## paraspeckle component 1 isoform X1 (XP_020921077.1), Sus scrofa

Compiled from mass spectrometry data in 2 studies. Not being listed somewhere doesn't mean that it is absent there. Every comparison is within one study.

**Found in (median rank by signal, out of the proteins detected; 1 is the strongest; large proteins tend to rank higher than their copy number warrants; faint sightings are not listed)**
• muscle satellite cells — no. 1300 of 2700 (1 study)
• skeletal muscle — no. 950 of 1400 (1 study)
• heart — no. 1100 of 1700 (1 study)